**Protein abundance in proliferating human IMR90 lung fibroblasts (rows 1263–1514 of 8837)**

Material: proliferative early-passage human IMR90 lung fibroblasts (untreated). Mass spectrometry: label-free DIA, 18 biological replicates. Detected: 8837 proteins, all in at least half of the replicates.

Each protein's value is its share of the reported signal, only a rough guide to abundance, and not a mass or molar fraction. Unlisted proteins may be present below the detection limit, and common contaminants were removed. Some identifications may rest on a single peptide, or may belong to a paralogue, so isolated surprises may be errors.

| Gene | Protein name | Share (ppm) | Found in |
| --- | --- | --- | --- |
| SERINC5 | Serine incorporator 5 | 120 | 18/18 |
| MEAK7 | MTOR-associated protein MEAK7 | 120 | 18/18 |
| DGKA | Diacylglycerol kinase alpha | 120 | 18/18 |
| DRAP1 | Dr1-associated corepressor | 120 | 18/18 |
| AIP | AH receptor-interacting protein | 120 | 18/18 |
| C11orf68 | UPF0696 protein C11orf68 | 120 | 18/18 |
| RAB5A | Ras-related protein Rab-5A | 120 | 18/18 |
| NDUFV2 | NADH dehydrogenase [ubiquinone] flavoprotein 2, mitochondrial | 120 | 18/18 |
| RRS1 | Ribosome biogenesis regulatory protein homolog | 120 | 18/18 |
| POR | NADPH--cytochrome P450 reductase | 120 | 18/18 |
| SRP68 | Signal recognition particle subunit SRP68 | 120 | 18/18 |
| GRIPAP1 | GRIP1-associated protein 1 | 120 | 18/18 |
| CRKL | Crk-like protein | 120 | 18/18 |
| UFD1 | Ubiquitin recognition factor in ER-associated degradation protein 1 | 120 | 18/18 |
| ASNS | Asparagine synthetase [glutamine-hydrolyzing] | 120 | 18/18 |
| ATAD3A | ATPase family AAA domain-containing protein 3A | 120 | 18/18 |
| VTA1 | Vacuolar protein sorting-associated protein VTA1 homolog | 120 | 18/18 |
| PPP5C | Serine/threonine-protein phosphatase 5 | 120 | 18/18 |
| NUP93 | Nuclear pore complex protein Nup93 | 120 | 18/18 |
| ABCF2 | ATP-binding cassette sub-family F member 2 | 120 | 18/18 |
| SNRPC | U1 small nuclear ribonucleoprotein C | 120 | 18/18 |
| ECI2 | Enoyl-CoA delta isomerase 2 | 120 | 18/18 |
| STUB1 | E3 ubiquitin-protein ligase CHIP | 120 | 18/18 |
| NAA50 | N-alpha-acetyltransferase 50 | 120 | 18/18 |
| CTSC | Dipeptidyl peptidase 1 | 120 | 18/18 |
| GMPPA | Mannose-1-phosphate guanylyltransferase regulatory subunit alpha | 120 | 18/18 |
| TM9SF4 | Transmembrane 9 superfamily member 4 | 120 | 18/18 |
| NMT1 | Glycylpeptide N-tetradecanoyltransferase 1 | 120 | 18/18 |
| TMEM167A | Protein kish-A | 120 | 18/18 |
| SERPINB1 | Leukocyte elastase inhibitor | 120 | 18/18 |
| NAMPT | Nicotinamide phosphoribosyltransferase | 120 | 18/18 |
| AIFM1 | Apoptosis-inducing factor 1, mitochondrial | 120 | 18/18 |
| MBOAT7 | Membrane-bound acylglycerophosphatidylinositol O-acyltransferase MBOAT7 | 120 | 18/18 |
| CRIM1 | Cysteine-rich motor neuron 1 protein | 120 | 18/18 |
| LYPLA2 | Acyl-protein thioesterase 2 | 120 | 18/18 |
| HSD17B10 | 3-hydroxyacyl-CoA dehydrogenase type-2 | 120 | 18/18 |
| NSFL1C | NSFL1 cofactor p47 | 120 | 18/18 |
| PDCD11 | Protein RRP5 homolog | 120 | 18/18 |
| EIF2A | Eukaryotic translation initiation factor 2A | 120 | 18/18 |
| MAPK14 | Mitogen-activated protein kinase 14 | 120 | 18/18 |
| PRRC1 | Protein PRRC1 | 120 | 18/18 |
| KPNA6 | Importin subunit alpha-7 | 120 | 18/18 |
| PFAS | Phosphoribosylformylglycinamidine synthase | 120 | 18/18 |
| TSPYL1 | Testis-specific Y-encoded-like protein 1 | 120 | 18/18 |
| ADRM1 | Proteasomal ubiquitin receptor ADRM1 | 120 | 18/18 |
| YIPF5 | Protein YIPF5 | 120 | 18/18 |
| VAMP7 | Vesicle-associated membrane protein 7 | 120 | 18/18 |
| VPS28 | Vacuolar protein sorting-associated protein 28 homolog | 120 | 18/18 |
| VPS18 | Vacuolar protein sorting-associated protein 18 homolog | 120 | 18/18 |
| RRAS | Ras-related protein R-Ras | 120 | 18/18 |
| SNX2 | Sorting nexin-2 | 120 | 18/18 |
| CKAP5 | Cytoskeleton-associated protein 5 | 120 | 18/18 |
| PBDC1 | Protein PBDC1 | 120 | 18/18 |
| TNS3 | Tensin-3 | 120 | 18/18 |
| UTP20 | Small subunit processome component 20 homolog | 120 | 18/18 |
| APOE | Apolipoprotein E | 120 | 18/18 |
| BAG6 | Large proline-rich protein BAG6 | 120 | 18/18 |
| FXR1 | RNA-binding protein FXR1 | 120 | 18/18 |
| CRIP2 | Cysteine-rich protein 2 | 120 | 18/18 |
| SYNE1 | Nesprin-1 | 120 | 18/18 |
| TRAPPC3 | Trafficking protein particle complex subunit 3 | 120 | 18/18 |
| C20orf27 |  | 120 | 18/18 |
| CTBP1 | C-terminal-binding protein 1 | 120 | 18/18 |
| CARS1 | Cysteine--tRNA ligase, cytoplasmic | 120 | 18/18 |
| ACTR10 | Actin-related protein 10 | 120 | 18/18 |
| CAPG | Macrophage-capping protein | 120 | 18/18 |
| SH3BGRL | Adapter SH3BGRL | 120 | 18/18 |
| AP2A2 | AP-2 complex subunit alpha-2 | 120 | 18/18 |
| KRTCAP2 | Dolichyl-diphosphooligosaccharide--protein glycosyltransferase subunit KCP2 | 120 | 18/18 |
| CELF1 | CUGBP Elav-like family member 1 | 120 | 18/18 |
| FYCO1 | FYVE and coiled-coil domain-containing protein 1 | 120 | 18/18 |
| HEXA | Beta-hexosaminidase subunit alpha | 120 | 18/18 |
| TOP2A | DNA topoisomerase 2-alpha | 120 | 18/18 |
| ACAA2 | 3-ketoacyl-CoA thiolase, mitochondrial | 120 | 18/18 |
| PIN1 | Peptidyl-prolyl cis-trans isomerase NIMA-interacting 1 | 120 | 18/18 |
| TWF2 | Twinfilin-2 | 120 | 18/18 |
| RPL7L1 | Ribosomal protein uL30-like | 120 | 18/18 |
| UBE2D2 | Ubiquitin-conjugating enzyme E2 D2 | 120 | 16/18 |
| FAF2 | FAS-associated factor 2 | 120 | 18/18 |
| SYNM | Synemin | 120 | 18/18 |
| TXNDC9 | Thioredoxin domain-containing protein 9 | 120 | 18/18 |
| TMX2 | Thioredoxin-related transmembrane protein 2 | 120 | 18/18 |
| UBL5 | Ubiquitin-like protein 5 | 120 | 18/18 |
| ITGAV | Integrin alpha-V | 120 | 18/18 |
| P3H4 | Endoplasmic reticulum protein SC65 | 120 | 18/18 |
| TGFB1I1 | Transforming growth factor beta-1-induced transcript 1 protein | 120 | 18/18 |
| PGM1 | Phosphoglucomutase-1 | 120 | 18/18 |
| TOMM40 | Mitochondrial import receptor subunit TOM40 homolog | 120 | 18/18 |
| UCHL3 | Ubiquitin carboxyl-terminal hydrolase isozyme L3 | 120 | 18/18 |
| UBE2Z | Ubiquitin-conjugating enzyme E2 Z | 120 | 18/18 |
| RBPMS | RNA-binding protein with multiple splicing | 120 | 18/18 |
| PPP2R5D | Serine/threonine-protein phosphatase 2A 56 kDa regulatory subunit delta isoform | 120 | 18/18 |
| YBX3 | Y-box-binding protein 3 | 120 | 18/18 |
| NSDHL | Sterol-4-alpha-carboxylate 3-dehydrogenase, decarboxylating | 120 | 18/18 |
| PDCD5 | Programmed cell death protein 5 | 120 | 18/18 |
| EXOC8 | Exocyst complex component 8 | 120 | 18/18 |
| COPS3 | COP9 signalosome complex subunit 3 | 120 | 18/18 |
| FSTL1 | Follistatin-related protein 1 | 120 | 18/18 |
| GTF2I | General transcription factor II-I | 120 | 18/18 |
| ALDH1B1 | Aldehyde dehydrogenase X, mitochondrial | 120 | 18/18 |
| GNL1 | Guanine nucleotide-binding protein-like 1 | 120 | 18/18 |
| GORAB | RAB6-interacting golgin | 120 | 18/18 |
| MAGED2 | Melanoma-associated antigen D2 | 120 | 18/18 |
| PDCD6 | Programmed cell death protein 6 | 120 | 18/18 |
| ANPEP | Aminopeptidase N | 120 | 18/18 |
| PNPT1 | Polyribonucleotide nucleotidyltransferase 1, mitochondrial | 120 | 18/18 |
| DAZAP1 | DAZ-associated protein 1 | 120 | 18/18 |
| EEA1 | Early endosome antigen 1 | 120 | 18/18 |
| SLC38A5 | Sodium-coupled neutral amino acid transporter 5 | 120 | 18/18 |
| EDC4 | Enhancer of mRNA-decapping protein 4 | 120 | 18/18 |
| WDR77 | Methylosome protein WDR77 | 120 | 18/18 |
| STAM2 | Signal transducing adapter molecule 2 | 110 | 18/18 |
| TPP1 | Tripeptidyl-peptidase 1 | 110 | 18/18 |
| MRPS34 | Small ribosomal subunit protein mS34 | 110 | 18/18 |
| GLUD1 | Glutamate dehydrogenase 1, mitochondrial | 110 | 18/18 |
| ECE1 | Endothelin-converting enzyme 1 | 110 | 18/18 |
| ARHGEF2 | Rho guanine nucleotide exchange factor 2 | 110 | 18/18 |
| DRG2 | Developmentally-regulated GTP-binding protein 2 | 110 | 18/18 |
| CLPTM1 | Putative lipid scramblase CLPTM1 | 110 | 18/18 |
| ATP6V1H | V-type proton ATPase subunit H | 110 | 18/18 |
| DPP3 | Dipeptidyl peptidase 3 | 110 | 18/18 |
| EPHA2 | Ephrin type-A receptor 2 | 110 | 18/18 |
| TIAL1 | Nucleolysin TIAR | 110 | 18/18 |
| SMU1 | WD40 repeat-containing protein SMU1 | 110 | 18/18 |
| MAP2K2 | Dual specificity mitogen-activated protein kinase kinase 2 | 110 | 18/18 |
| RCC1 | Regulator of chromosome condensation | 110 | 18/18 |
| PDAP1 | 28 kDa heat- and acid-stable phosphoprotein | 110 | 18/18 |
| SH3BP4 | SH3 domain-binding protein 4 | 110 | 18/18 |
| IDUA | Alpha-L-iduronidase | 110 | 18/18 |
| NCSTN | Nicastrin | 110 | 18/18 |
| THOP1 | Thimet oligopeptidase | 110 | 18/18 |
| M6PR | Cation-dependent mannose-6-phosphate receptor | 110 | 18/18 |
| XPOT | Exportin-T | 110 | 18/18 |
| DYNC1LI2 | Cytoplasmic dynein 1 light intermediate chain 2 | 110 | 18/18 |
| RANBP2 | E3 SUMO-protein ligase RanBP2 | 110 | 18/18 |
| DNAJB4 | DnaJ homolog subfamily B member 4 | 110 | 18/18 |
| NDUFA6 | NADH dehydrogenase [ubiquinone] 1 alpha subcomplex subunit 6 | 110 | 18/18 |
| SRRT | Serrate RNA effector molecule homolog | 110 | 18/18 |
| TOMM70 | Mitochondrial import receptor subunit TOM70 | 110 | 18/18 |
| PSMD10 | 26S proteasome non-ATPase regulatory subunit 10 | 110 | 18/18 |
| DNM2 | Dynamin-2 | 110 | 18/18 |
| PSMD9 | 26S proteasome non-ATPase regulatory subunit 9 | 110 | 18/18 |
| DPM1 | Dolichol-phosphate mannosyltransferase subunit 1 | 110 | 18/18 |
| CHMP5 | Charged multivesicular body protein 5 | 110 | 18/18 |
| RRAS2 | Ras-related protein R-Ras2 | 110 | 18/18 |
| MLEC | Malectin | 110 | 18/18 |
| ATP5ME | ATP synthase F(0) complex subunit e, mitochondrial | 110 | 18/18 |
| NUCB2 | Nucleobindin-2 | 110 | 18/18 |
| NLN | Neurolysin, mitochondrial | 110 | 18/18 |
| PAPSS1 | Bifunctional 3'-phosphoadenosine 5'-phosphosulfate synthase 1 | 110 | 18/18 |
| CYFIP1 | Cytoplasmic FMR1-interacting protein 1 | 110 | 18/18 |
| OCIAD1 | OCIA domain-containing protein 1 | 110 | 18/18 |
| RAC2 | Ras-related C3 botulinum toxin substrate 2 | 110 | 18/18 |
| PHF5A | PHD finger-like domain-containing protein 5A | 110 | 18/18 |
| TMOD2 | Tropomodulin-2 | 110 | 18/18 |
| RPA2 | Replication protein A 32 kDa subunit | 110 | 18/18 |
| LRPAP1 | Alpha-2-macroglobulin receptor-associated protein | 110 | 18/18 |
| UBA5 | Ubiquitin-like modifier-activating enzyme 5 | 110 | 18/18 |
| PES1 | Pescadillo homolog | 110 | 18/18 |
| CHMP1B | Charged multivesicular body protein 1b | 110 | 18/18 |
| GOLPH3 | Golgi phosphoprotein 3 | 110 | 18/18 |
| EED | Polycomb protein EED | 110 | 18/18 |
| BANF1 | Barrier-to-autointegration factor | 110 | 18/18 |
| FLOT1 | Flotillin-1 | 110 | 18/18 |
| MYLK | Myosin light chain kinase, smooth muscle | 110 | 18/18 |
| EXOSC6 | Exosome complex component MTR3 | 110 | 18/18 |
| LRRFIP1 | Leucine-rich repeat flightless-interacting protein 1 | 110 | 18/18 |
| NUCB1 | Nucleobindin-1 | 110 | 18/18 |
| PFKM | ATP-dependent 6-phosphofructokinase, muscle type | 110 | 18/18 |
| PLBD2 | Putative phospholipase B-like 2 | 110 | 18/18 |
| RTCA | RNA 3'-terminal phosphate cyclase | 110 | 18/18 |
| BCCIP | BRCA2 and CDKN1A-interacting protein | 110 | 18/18 |
| PTTG1IP | Pituitary tumor-transforming gene 1 protein-interacting protein | 110 | 18/18 |
| RPL22L1 | Ribosomal protein eL22-like | 110 | 18/18 |
| EHD4 | EH domain-containing protein 4 | 110 | 18/18 |
| PPP2R2A | Serine/threonine-protein phosphatase 2A 55 kDa regulatory subunit B alpha isoform | 110 | 18/18 |
| HIBCH | 3-hydroxyisobutyryl-CoA hydrolase, mitochondrial | 110 | 18/18 |
| AXL | Tyrosine-protein kinase receptor UFO | 110 | 18/18 |
| BASP1 | Brain acid soluble protein 1 | 110 | 18/18 |
| EML4 | Echinoderm microtubule-associated protein-like 4 | 110 | 18/18 |
| DENR | Density-regulated protein | 110 | 18/18 |
| VPS4A | Vacuolar protein sorting-associated protein 4A | 110 | 18/18 |
| DHCR7 | 7-dehydrocholesterol reductase | 110 | 18/18 |
| SNRNP40 | U5 small nuclear ribonucleoprotein 40 kDa protein | 110 | 18/18 |
| INF2 | Inverted formin-2 | 110 | 18/18 |
| ATG3 | Ubiquitin-like-conjugating enzyme ATG3 | 110 | 18/18 |
| VPS16 | Vacuolar protein sorting-associated protein 16 homolog | 110 | 18/18 |
| GIPC1 | PDZ domain-containing protein GIPC1 | 110 | 18/18 |
| CD81 | CD81 antigen | 110 | 18/18 |
| RRP12 | RRP12-like protein | 110 | 18/18 |
| CHMP2A | Charged multivesicular body protein 2a | 110 | 18/18 |
| RAB5B | Ras-related protein Rab-5B | 110 | 18/18 |
| SMURF2 | E3 ubiquitin-protein ligase SMURF2 | 110 | 18/18 |
| CCDC47 | PAT complex subunit CCDC47 | 110 | 18/18 |
| H1-0 | Histone H1.0 | 110 | 18/18 |
| TMEM214 | Transmembrane protein 214 | 110 | 18/18 |
| ABHD12 | Lysophosphatidylserine lipase ABHD12 | 110 | 18/18 |
| TCEA1 | Transcription elongation factor A protein 1 | 110 | 18/18 |
| UBFD1 | Ubiquitin domain-containing protein UBFD1 | 110 | 18/18 |
| LIMS1 | LIM and senescent cell antigen-like-containing domain protein 1 | 110 | 18/18 |
| MTDH | Protein LYRIC | 110 | 18/18 |
| EXOC7 | Exocyst complex component 7 | 110 | 18/18 |
| PPP1CC | Serine/threonine-protein phosphatase PP1-gamma catalytic subunit | 110 | 18/18 |
| NDUFB10 | NADH dehydrogenase [ubiquinone] 1 beta subcomplex subunit 10 | 110 | 18/18 |
| PSAP | Prosaposin | 110 | 18/18 |
| IDI1 | Isopentenyl-diphosphate Delta-isomerase 1 | 110 | 18/18 |
| ASCC3 | Activating signal cointegrator 1 complex subunit 3 | 110 | 18/18 |
| TJP1 | Tight junction protein 1 | 110 | 18/18 |
| MAPK8 | Mitogen-activated protein kinase 8 | 110 | 18/18 |
| ACOT9 | Acyl-coenzyme A thioesterase 9, mitochondrial | 110 | 18/18 |
| SLC7A5 | Large neutral amino acids transporter small subunit 1 | 110 | 18/18 |
| DCTN3 | Dynactin subunit 3 | 110 | 18/18 |
| SNRPB2 | U2 small nuclear ribonucleoprotein B'' | 110 | 18/18 |
| CSNK1A1 | Casein kinase I isoform alpha | 110 | 18/18 |
| PTDSS1 | Phosphatidylserine synthase 1 | 110 | 18/18 |
| P3H3 | Prolyl 3-hydroxylase 3 | 110 | 18/18 |
| EMC1 | ER membrane protein complex subunit 1 | 100 | 18/18 |
| EMC7 | Endoplasmic reticulum membrane protein complex subunit 7 | 100 | 18/18 |
| SVIL | Supervillin | 100 | 18/18 |
| RBBP4 | Histone-binding protein RBBP4 | 100 | 18/18 |
| PPIF | Peptidyl-prolyl cis-trans isomerase F, mitochondrial | 100 | 18/18 |
| CENPQ | Centromere protein Q | 100 | 13/18 |
| RELA | Transcription factor p65 | 100 | 18/18 |
| MSH6 | DNA mismatch repair protein Msh6 | 100 | 18/18 |
| ILKAP | Integrin-linked kinase-associated serine/threonine phosphatase 2C | 100 | 18/18 |
| CNRIP1 | CB1 cannabinoid receptor-interacting protein 1 | 100 | 18/18 |
| GNL3 | Guanine nucleotide-binding protein-like 3 | 100 | 18/18 |
| STX7 | Syntaxin-7 | 100 | 18/18 |
| ACSL3 | Fatty acid CoA ligase Acsl3 | 100 | 18/18 |
| POFUT1 | GDP-fucose protein O-fucosyltransferase 1 | 100 | 18/18 |
| CEP170 | Centrosomal protein of 170 kDa | 100 | 18/18 |
| ATP11C | Phospholipid-transporting ATPase IG | 100 | 18/18 |
| NDUFS8 | NADH dehydrogenase [ubiquinone] iron-sulfur protein 8, mitochondrial | 100 | 18/18 |
| DNAJA2 | DnaJ homolog subfamily A member 2 | 100 | 18/18 |
| MTHFD2 | Bifunctional methylenetetrahydrofolate dehydrogenase/cyclohydrolase, mitochondrial | 100 | 18/18 |
| RPL36AL | Ribosomal protein eL42-like | 100 | 18/18 |
| UBR4 | E3 ubiquitin-protein ligase UBR4 | 100 | 18/18 |
| SACM1L | Phosphatidylinositol-3-phosphatase SAC1 | 100 | 18/18 |
| MGLL | Monoglyceride lipase | 100 | 18/18 |
| GNA11 | Guanine nucleotide-binding protein subunit alpha-11 | 100 | 18/18 |
| GMPPB | Mannose-1-phosphate guanylyltransferase catalytic subunit beta | 100 | 18/18 |
| PDLIM2 | PDZ and LIM domain protein 2 | 100 | 18/18 |
| THYN1 | Thymocyte nuclear protein 1 | 100 | 18/18 |
| TIMM50 | Mitochondrial import inner membrane translocase subunit TIM50 | 100 | 18/18 |
| PXK | PX domain-containing protein kinase-like protein | 100 | 18/18 |
| OSTF1 | Osteoclast-stimulating factor 1 | 100 | 18/18 |
| NCBP1 | Nuclear cap-binding protein subunit 1 | 100 | 18/18 |
| YIF1A | Protein YIF1A | 100 | 18/18 |
| CSNK2A2 | Casein kinase II subunit alpha' | 100 | 18/18 |
| PDCL3 | Phosducin-like protein 3 | 100 | 18/18 |
| SORD | Sorbitol dehydrogenase | 100 | 18/18 |
| CLCN5 | H(+)/Cl(-) exchange transporter 5 | 100 | 18/18 |